## Arabidopsis thaliana At5g62930 (GDSL esterase/lipase At5g62930) [Q9FM04]

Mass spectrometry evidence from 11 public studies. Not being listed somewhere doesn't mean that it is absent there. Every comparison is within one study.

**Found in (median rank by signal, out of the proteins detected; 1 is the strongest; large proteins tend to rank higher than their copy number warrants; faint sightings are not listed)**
  shoot; rank 1900 of 3700 (1 study)
  root; rank 2700 of 6400 (2 studies, 2100 to 3200)
  seedling; rank 3000 of 5400 (6 studies, 1500 to 4300)
  whole plant; rank 4300 of 8500 (2 studies, 2300 to 6200)

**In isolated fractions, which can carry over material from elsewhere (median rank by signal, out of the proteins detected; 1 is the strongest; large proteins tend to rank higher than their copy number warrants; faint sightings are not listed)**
  hypocotyl, cytosol; rank 710 of 2900 (1 study)

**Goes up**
  Arabidopsis thaliana plants; nitrogen starvation vs control with nitrogen, in atg5 knockout: 2× (n=4)

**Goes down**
  Arabidopsis thaliana plants; carbon starvation vs control with carbon, in atg5 knockout: 2.7× (n=4)